== Mus musculus Carnitine O-palmitoyltransferase 2, mitochondrial (Cpt2) (entries 1 to 232 of 464) ==

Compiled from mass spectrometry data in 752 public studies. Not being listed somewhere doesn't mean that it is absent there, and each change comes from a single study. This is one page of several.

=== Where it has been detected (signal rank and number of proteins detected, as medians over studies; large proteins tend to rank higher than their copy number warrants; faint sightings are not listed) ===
heart infarct border zone: no. 89 of 2900 (1 study)
adipose tissue: no. 150 of 6500 (1 study)
gonadal adipose tissue: no. 150 of 6400 (1 study)
brown adipose tissue: no. 120 of 3800 (12 studies, middle half 70 to 150)
left ventricle: no. 160 of 4700 (6 studies, 82 to 240)
diaphragm: no. 190 of 6100 (1 study)
right ventricle: no. 170 of 4800 (4 studies, 84 to 240)
left atrium: no. 190 of 5300 (2 studies, 190 to 200)
heart: no. 160 of 3300 (40 studies, middle half 120 to 220)
sperm: no. 180 of 4200 (3 studies, 170 to 230)
heart left ventricle: no. 160 of 2500 (8 studies, middle half 120 to 180)
right atrium: no. 230 of 5500 (2 studies)
kidney: no. 230 of 4800 (28 studies, middle half 170 to 360)
cardiomyocytes: no. 130 of 1600 (4 studies, 83 to 300)
subcutaneous white adipose tissue: no. 270 of 6100 (3 studies, 140 to 520)
testis: no. 250 of 4800 (10 studies, middle half 220 to 340)
gastric epithelial cells: no. 240 of 4400 (1 study)
kidney (Mus musculus with Mouse kidney parvovirus): no. 170 of 2100 (1 study)
hepatocytes: no. 230 of 3600 (6 studies, 190 to 670)
late 2-cell embryo: no. 300 of 5200 (2 studies, 290 to 310)
colon epithelium (Mus musculus with Citrobacter rodentium): no. 340 of 6300 (1 study)
intestinal epithelial cells: no. 360 of 7300 (1 study)
muscle: no. 260 of 3500 (3 studies, 200 to 350)
MII oocytes: no. 320 of 5200 (3 studies, 310 to 350)
colon epithelial cells: no. 320 of 4700 (5 studies, 200 to 2300)
liver: no. 320 of 4500 (97 studies, middle half 220 to 430)
late 1-cell embryo: no. 340 of 5200 (2 studies, 320 to 370)
gonadal white adipocytes: no. 430 of 7600 (1 study)
epididymal white adipose tissue: no. 360 of 4800 (5 studies, 210 to 600)
round spermatids: no. 420 of 6100 (2 studies, 210 to 630)
soleus muscle: no. 280 of 2700 (9 studies, middle half 270 to 290)
primary hepatocytes: no. 400 of 4900 (2 studies, 320 to 470)
proximal colon: no. 440 of 5900 (1 study)
cortical astrocytes: no. 500 of 6500 (1 study)
subcutaneous adipose tissue: no. 480 of 6200 (2 studies, 170 to 800)
large intestine: no. 540 of 7300 (1 study)
small intestine epithelium: no. 410 of 4200 (2 studies, 390 to 430)
kidney tubules: no. 490 of 6100 (2 studies, 400 to 590)
8-cell embryo: no. 280 of 1900 (4 studies, 240 to 320)
blastocyst: no. 420 of 4200 (5 studies, 340 to 1600)
morula: no. 320 of 2400 (4 studies, 220 to 600)
4-cell embryo: no. 270 of 1700 (4 studies, 240 to 310)
small intestine: no. 520 of 6000 (2 studies, 350 to 690)
pancreatic islets: no. 510 of 5700 (6 studies, 170 to 940)
rectus femoris muscle: no. 350 of 2700 (1 study)
forebrain: no. 620 of 7600 (1 study)
2-cell embryo: no. 310 of 1800 (2 studies, 300 to 330)
alveolar type 2 cells: no. 450 of 3700 (1 study)
KPK cells: no. 450 of 3700 (1 study)
extensor digitorum longus muscle: no. 430 of 3400 (2 studies, 420 to 450)
germinal vesicle oocytes: no. 460 of 3800 (2 studies, 390 to 520)
gastrocnemius muscle: no. 390 of 2700 (7 studies, 180 to 820)
skeletal muscle: no. 440 of 3200 (16 studies, middle half 350 to 520)
ileum: no. 600 of 6100 (1 study)
triceps brachii muscle: no. 340 of 2000 (1 study)
quadriceps muscle: no. 430 of 3100 (3 studies, 420 to 440)
1-cell embryo: no. 350 of 2000 (2 studies, 340 to 370)
tibialis anterior muscle: no. 340 of 1900 (4 studies, 280 to 550)
spermatocytes: no. 670 of 7000 (1 study)
distal colon: no. 630 of 6000 (1 study)
superior mesenteric artery: no. 410 of 2400 (1 study)
full-grown oocytes: no. 470 of 3200 (2 studies, 410 to 530)
thoracic aorta: no. 560 of 4400 (2 studies, 160 to 960)
skeletal muscle fibers: no. 330 of 1500 (3 studies, 130 to 560)
brain endothelial cells: no. 560 of 4300 (5 studies, 360 to 890)
submandibular gland: no. 540 of 3900 (1 study)
metaphase II oocytes: no. 360 of 1600 (1 study)
cecum: no. 580 of 4200 (1 study)
KP-1 cells: no. 540 of 3600 (1 study)
Y1 cells: no. 530 of 3400 (1 study)
colon absorptive progenitor cells: no. 370 of 1600 (1 study)
EpH4 cells: no. 390 of 1800 (1 study)
intestine: no. 720 of 6000 (4 studies, 170 to 1500)
oocytes and preimplantation embryos: no. 480 of 2600 (1 study)
colon enterocytes: no. 360 of 1500 (1 study)
visceral adipose tissue: no. 760 of 6300 (2 studies, 190 to 1300)
muscle-tendon junction: no. 560 of 3400 (1 study)
oocytes: no. 440 of 2000 (7 studies, 270 to 1000)
stomach: no. 860 of 7700 (3 studies, 520 to 1200)
jejunum: no. 660 of 4500 (4 studies, 270 to 740)
N9 microglia: no. 800 of 6300 (1 study)
reprogrammed hepatocytes: no. 650 of 3800 (1 study)
MIN6 cells: no. 790 of 5600 (2 studies, 430 to 1200)
liver-recruited macrophages: no. 720 of 4600 (1 study)
colon (Mus musculus with Citrobacter rodentium): no. 740 of 4700 (1 study)
mammary xenograft tumor (Homo sapiens with Mus musculus): no. 980 of 8100 (1 study)
splenic red pulp macrophages: no. 890 of 6400 (1 study)
aorta: no. 670 of 3600 (5 studies, 460 to 960)
astrocytes: no. 930 of 6800 (2 studies, 840 to 1000)
mini-oocytes: no. 870 of 6000 (1 study)
lens: no. 620 of 3100 (2 studies, 480 to 770)
colon crypt stem cells: no. 450 of 1600 (1 study)
pancreatic epithelial cells: no. 870 of 5400 (1 study)
spermatogonia: no. 910 of 5900 (2 studies, 870 to 960)
ovary: no. 1000 of 6900 (2 studies, 540 to 1500)
podocytes: no. 930 of 5500 (2 studies, 660 to 1200)
glomerulus: no. 830 of 4200 (5 studies, 350 to 3100)
type II pneumocytes: no. 510 of 1600 (1 study)
cortical cultures (Mus musculus with Human alphaherpesvirus 1): no. 840 of 4100 (1 study)
alveolar macrophages: no. 850 of 4000 (1 study)
neuroblastoma tumor: no. 1200 of 8200 (2 studies, 450 to 2000)
colon: no. 790 of 3400 (11 studies, middle half 700 to 1200)
B16-F10 cells: no. 1200 of 7400 (1 study)
aortic root: no. 680 of 2400 (1 study)
pancreas: no. 970 of 4800 (4 studies, 430 to 1300)
aortic arch: no. 580 of 1700 (3 studies, 220 to 980)
lymph node fibroblastic reticular cells: no. 740 of 2800 (1 study)
intestinal organoids: no. 950 of 4600 (3 studies, 700 to 1300)
kidney cortex: no. 600 of 1800 (1 study)
intestinal crypts: no. 900 of 3800 (2 studies, 700 to 1100)
pulmonary artery smooth muscle cells: no. 700 of 2200 (1 study)
RIL-175 cells: no. 650 of 1900 (1 study)
embryo: no. 1100 of 5400 (2 studies, 370 to 1800)
cortical cultures: no. 1000 of 4200 (1 study)
colon secretory progenitor cells: no. 530 of 1100 (1 study)
spinal cord macrophages: no. 1500 of 8400 (1 study)
back skin: no. 960 of 3600 (1 study)
B16 cells: no. 1200 of 5600 (1 study)
cardiac outflow tract: no. 1300 of 6200 (1 study)
bone marrow: no. 1300 of 6200 (3 studies, 1000 to 2500)
sublingual gland: no. 1000 of 3900 (1 study)
flexor digitorum brevis muscle: no. 670 of 1700 (1 study)
fibroblasts: no. 1300 of 6400 (2 studies, 900 to 1700)
dorsal root ganglion: no. 1500 of 7900 (3 studies, 720 to 1700)
kidney glomerulus: no. 1500 of 8800 (1 study)
spleen: no. 1400 of 7000 (10 studies, middle half 1200 to 1900)
marginal zone B cells: no. 1200 of 4900 (1 study)
neural retina: no. 1300 of 6200 (2 studies, 1000 to 1600)
mesangial cells: no. 980 of 3500 (1 study)
splenic marginal zone B cells: no. 1200 of 4900 (1 study)
preosteoclasts: no. 1300 of 5600 (1 study)
LLC cells: no. 1300 of 5500 (1 study)
glomeruli: no. 1700 of 9700 (1 study)
lung fibroblasts: no. 1500 of 7100 (1 study)
thalamus: no. 1700 of 8800 (1 study)
bEnd.3 cells: no. 1300 of 5300 (2 studies)
osteoclasts: no. 1000 of 3400 (1 study)
Th17 cells: no. 1400 of 6000 (1 study)
lung: no. 1400 of 5700 (19 studies, middle half 1000 to 2000)
LM3 cells: no. 1400 of 5800 (1 study)
circle of Willis: no. 1200 of 4000 (1 study)
blood progenitor cells: no. 1700 of 8300 (1 study)
NSC-34 cells: no. 1500 of 6300 (1 study)
gonadal white adipose tissue: no. 600 of 1000 (1 study)
lung tumor: no. 1300 of 5000 (2 studies, 880 to 1800)
3T3-L1 adipocytes: no. 1000 of 3000 (1 study)
lymph node T cells: no. 1600 of 7000 (1 study)
NIH-3T3 cells: no. 1400 of 5300 (6 studies, 780 to 1800)
peritoneal macrophages: no. 1600 of 6800 (1 study)
glomerular endothelial cells: no. 1200 of 4000 (1 study)
retina: no. 1100 of 3100 (15 studies, middle half 770 to 1300)
dorsal root ganglion macrophages: no. 860 of 1900 (1 study)
hepatoma cells: no. 1800 of 8600 (1 study)
tendon: no. 1100 of 3000 (2 studies, 690 to 1500)
neural stem cells: no. 1300 of 4000 (3 studies, 1300 to 3600)
embryo head: no. 1800 of 7400 (1 study)
pericytes: no. 1500 of 5000 (1 study)
anterior presomitic mesoderm: no. 1800 of 7500 (1 study)
spleen B cells: no. 1600 of 5900 (2 studies, 1500 to 1700)
iKras PDAC cells: no. 1500 of 5100 (1 study)
B cells: no. 1600 of 6000 (3 studies, 870 to 1800)
C2C12 myotubes: no. 1300 of 3700 (4 studies, 890 to 1800)
posterior presomitic mesoderm: no. 1800 of 7400 (1 study)
lens fiber cells: no. 1000 of 2300 (1 study)
calvarial osteoblasts: no. 1500 of 4800 (1 study)
back skin dermis: no. 940 of 1900 (1 study)
retinal progenitor cells: no. 1500 of 4700 (1 study)
IMG microglial cells: no. 1900 of 7700 (2 studies, 1800 to 2100)
cortex: no. 1800 of 6700 (1 study)
midbrain: no. 1600 of 5100 (1 study)
hematopoietic progenitor cells: no. 1800 of 6600 (1 study)
GT1-7 cells: no. 1300 of 3700 (1 study)
C2C12 cells: no. 1700 of 6100 (2 studies, 1700 to 1800)
thymus: no. 2000 of 7800 (3 studies, 1400 to 2100)
NCU10K cells: no. 1400 of 3600 (1 study)
E0771 cells: no. 1800 of 6000 (1 study)
kidney medullary cells: no. 1500 of 4200 (1 study)
suprachiasmatic nucleus: no. 900 of 1500 (1 study)
cancer-associated fibroblasts: no. 1700 of 5500 (1 study)
ear dermis: no. 1000 of 2000 (1 study)
somites: no. 2000 of 7500 (1 study)
mIMCD-3 cells: no. 1700 of 5100 (2 studies, 1600 to 1800)
lacrimal gland: no. 910 of 1500 (1 study)
Paneth cells (Mus musculus with Salmonella enterica): no. 1600 of 4600 (1 study)
bone marrow inflammatory monocytes: no. 2000 of 6700 (1 study)
blood basophils: no. 1500 of 3700 (1 study)
nucleus pulposus: no. 1600 of 4300 (1 study)
skin: no. 1800 of 5500 (2 studies)
Th2 cells: no. 2000 of 7200 (2 studies, 2000 to 2100)
tenocytes: no. 1900 of 6200 (1 study)
sciatic nerve: no. 1900 of 6400 (5 studies, 1300 to 2200)
skin fibroblasts: no. 1800 of 5400 (1 study)
hypothalamus: no. 2000 of 6300 (5 studies, 1100 to 2400)
bone marrow-derived macrophages: no. 1800 of 5600 (10 studies, middle half 1600 to 2200)
cortical GFP-negative cells: no. 1600 of 3900 (2 studies, 1500 to 1600)
hippocampal neurons: no. 2100 of 7300 (2 studies, 1800 to 2400)
primary myoblasts: no. 1800 of 5000 (2 studies, 1000 to 2500)
preCFU-E bone marrow progenitors: no. 1700 of 4400 (1 study)
forepaw: no. 1500 of 3500 (1 study)
Hepa 1-6 cells: no. 2000 of 6100 (2 studies, 1700 to 2200)
Paneth cells: no. 1700 of 4600 (1 study)
microglia: no. 2000 of 6000 (9 studies, middle half 1300 to 2300)
cultured microglia: no. 2100 of 7000 (1 study)
Ba/F3 cells: no. 1800 of 4900 (3 studies, 1100 to 1800)
spinal cord neural stem cells: no. 1900 of 5400 (1 study)
CD4+ T cells: no. 2200 of 7100 (7 studies, 1200 to 3200)
monocytic MDSCs: no. 1100 of 1900 (1 study)
embryonic fibroblasts: no. 2100 of 6400 (21 studies, middle half 1300 to 2400)
lung neutrophils: no. 1600 of 4000 (2 studies, 1000 to 2200)
MEF cells: no. 1900 of 5100 (1 study)
mixed forebrain culture: no. 1500 of 3300 (1 study)
calvaria: no. 1800 of 4600 (1 study)
pelvis: no. 2100 of 6100 (1 study)
AML cells: no. 2000 of 5600 (1 study)
activated B cells: no. 2400 of 7800 (2 studies, 2200 to 2600)
naive CD4+ T cells: no. 1800 of 4200 (2 studies, 1700 to 1800)
liver sinusoidal endothelial cells: no. 2200 of 6500 (1 study)
peritoneal mast cells: no. 1900 of 4700 (1 study)
spinal cord: no. 1600 of 3300 (5 studies, 1100 to 2200)
Neuro-2a cells: no. 2300 of 6900 (3 studies, 900 to 3200)
naive CD8+ T cells: no. 1900 of 4700 (2 studies, 1800 to 2100)
preMegE bone marrow progenitors: no. 1800 of 4200 (1 study)
cortico-hippocampal neurons: no. 1700 of 3800 (1 study)
T cells: no. 2200 of 6100 (3 studies, 1900 to 4400)
immortalized macrophages: no. 2000 of 4900 (1 study)
bone marrow-derived dendritic cells: no. 1400 of 2600 (1 study)
natural killer cells: no. 1900 of 4600 (2 studies, 1700 to 2200)
muscle stem cells: no. 2200 of 5900 (2 studies, 1700 to 2700)
AML12 cells: no. 2200 of 5800 (2 studies, 1600 to 2800)
spinal cord stem cell cultures: no. 2000 of 4900 (1 study)
cortical thymic epithelial cells: no. 1600 of 2900 (1 study)
BV-2 cells: no. 2200 of 6100 (4 studies, 930 to 3900)